## Gallus gallus PRMT5 (Protein arginine N-methyltransferase 5)

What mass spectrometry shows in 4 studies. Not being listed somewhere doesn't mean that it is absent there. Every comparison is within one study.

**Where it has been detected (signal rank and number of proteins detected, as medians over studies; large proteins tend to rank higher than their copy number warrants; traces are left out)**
* DT40 cells: #300 of 4100 (1 study)
* brain: #880 of 6300 (1 study)
* embryonic fibroblasts: #980 of 2300 (1 study)
* liver: #1700 of 5300 (1 study)

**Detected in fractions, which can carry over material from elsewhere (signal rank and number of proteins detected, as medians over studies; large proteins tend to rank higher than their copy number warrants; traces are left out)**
* DT40 cells, chromatin: #1200 of 4200 (1 study)